Title: Dlgap5 – Dlgap5 protein in Rattus norvegicus

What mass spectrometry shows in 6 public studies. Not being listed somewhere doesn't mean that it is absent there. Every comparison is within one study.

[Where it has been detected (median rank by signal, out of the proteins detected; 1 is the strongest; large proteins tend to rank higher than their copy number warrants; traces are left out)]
  primitive heart tube [#1600 of 7100 (1 study)]
  heart primordium [#1700 of 7200 (1 study)]
  spermatocytes [#2800 of 4300 (1 study)]
  spermatids [#2800 of 4200 (1 study)]
  spinal cord [#4800 of 7100 (1 study)]

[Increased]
  lung tissue of rats | 24 h after oleic acid vs before treatment | 2x (n=3)
  spinal cord of adult Sprague-Dawley rats | cryoapplication spinal cord injury site vs intact (15 h) | 4.3x (n=2)

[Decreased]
  rat INS-1E insulinoma cells | thapsigargin 200 nM (16 h) vs untreated | 1.6x (n=2)
  rat INS-1E insulinoma cells | thapsigargin 200 nM (24 h) vs untreated | 1.5x (n=2)
  rat INS-1E insulinoma cells | palmitate 0.4 mM (24 h) vs untreated | 1.7x (n=2)
  membrane-enriched fraction of rat L6 myoblast cell line differentiated into myotubes | 1 day of differentiation vs undifferentiated myoblasts | 1.3x (n=3)
  membrane-enriched fraction of rat L6 myoblast cell line differentiated into myotubes | 3 days of differentiation vs undifferentiated myoblasts | 2x (n=3)
  membrane-enriched fraction of rat L6 myoblast cell line differentiated into myotubes | 7-day myotubes vs undifferentiated myoblasts | 2.4x (n=3)